Title: Rnps1, RNA-binding protein with serine-rich domain 1, Rattus norvegicus

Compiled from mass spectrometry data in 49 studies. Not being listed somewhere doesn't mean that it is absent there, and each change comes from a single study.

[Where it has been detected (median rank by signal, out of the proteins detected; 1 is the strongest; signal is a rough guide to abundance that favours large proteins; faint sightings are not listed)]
• INS-1E cells	#1000 of 10000 (1 study)
• INS-1 cells	#780 of 5000 (1 study)
• spleen	#700 of 2600 (1 study)
• R28 cells	#1100 of 4200 (1 study)
• glomerulus	#1500 of 6200 (1 study)
• cortical neurons	#1300 of 4700 (1 study)
• bone marrow mesenchymal stromal cells	#1800 of 7300 (1 study)
• thymus	#1300 of 3800 (1 study)
• PC12 cells	#1300 of 3600 (1 study)
• atrial cardiomyocytes	#1400 of 4400 (1 study)
• INS-1 832/13 cells	#1400 of 3200 (1 study)
• testis	#1300 of 3000 (4 studies, 790 to 1800)
• astrocytes	#1500 of 3700 (1 study)
• prostate	#1600 of 3900 (1 study)
• heart primordium	#2200 of 7200 (1 study)
• kidney tubules	#2100 of 5900 (1 study)
• kidney	#1900 of 5100 (5 studies, 1400 to 3700)
• cardiomyocytes	#1900 of 4700 (2 studies, 980 to 2800)
• lung	#1900 of 5100 (3 studies, 1300 to 2100)
• biotube graft	#1100 of 1600 (1 study)
• medial amygdala	#2100 of 4500 (1 study)
• spinal cord	#2400 of 5700 (4 studies, 1300 to 3700)
• oligodendrocyte precursor cells	#2000 of 3400 (1 study)
• heart left ventricle	#2100 of 3900 (1 study)
• cerebellum molecular layer	#2400 of 5100 (1 study)
• hippocampus	#3100 of 8000 (3 studies, 2500 to 5400)
• cultured neuronal cells	#2700 of 6300 (1 study)
• liver	#2000 of 3400 (5 studies, 1300 to 2200)
• NR8383 cells	#2700 of 6000 (1 study)
• heart	#2600 of 5500 (4 studies, 2400 to 4300)
• submandibular gland	#2500 of 4700 (1 study)
• brain	#2900 of 5500 (2 studies, 1800 to 3900)
• primitive heart tube	#3300 of 7100 (1 study)
• frontal cortex	#2800 of 4800 (1 study)
• neurointermediate lobe of pituitary	#3500 of 7400 (2 studies, 2900 to 4200)
• spermatids	#2900 of 4200 (1 study)
• cerebellar white matter	#3200 of 4900 (1 study)

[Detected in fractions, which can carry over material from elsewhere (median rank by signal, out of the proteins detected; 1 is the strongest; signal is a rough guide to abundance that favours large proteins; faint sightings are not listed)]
• INS-1E cells, nucleus	#220 of 9300 (1 study)
• spermatids, manchette	#270 of 1700 (1 study)
• INS-1E cells, membranes	#2200 of 9300 (1 study)

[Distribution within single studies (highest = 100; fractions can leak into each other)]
• spleen 100, testis 81, liver 43, lung 42, down to skeletal muscle 11
• testis 100, lung 74, kidney 41, skeletal muscle 37
• fractions of INS-1E cells: nucleus 100, whole 11, membranes 4, cytoplasm 1

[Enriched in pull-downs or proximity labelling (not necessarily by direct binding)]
• UV crosslinked vs non-crosslinked, phenylephrine-treated cells, in RNA-interactome-capture pull-downs from cultured neonatal rat cardiomyocytes: quantified only in PE UV (n=2)

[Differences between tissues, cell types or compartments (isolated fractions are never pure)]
• cytoplasm vs total lysate, in Rattus norvegicus INS-1E cells: 41× lower (n=3)
• membrane fraction vs total lysate, in Rattus norvegicus INS-1E cells: 3× lower (n=3)
• nucleus vs total lysate, in Rattus norvegicus INS-1E cells: 8.9× higher (n=3)
• lung vs kidney, in Rattus norvegicus: 1.7× higher (n=4)
• testis vs liver, both fresh frozen, in Rattus norvegicus: 2.9× higher (n=4)
• testis vs kidney, in Rattus norvegicus: 2.4× higher (n=4)

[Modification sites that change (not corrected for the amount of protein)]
• S251 phosphorylation (Q6AYK1): myocardial hypertrophy and fibrosis model vs control, in rat cardiac cells in an in vitro model of myocardial hypertrophy and fibrosis: 1.8× higher (n=3)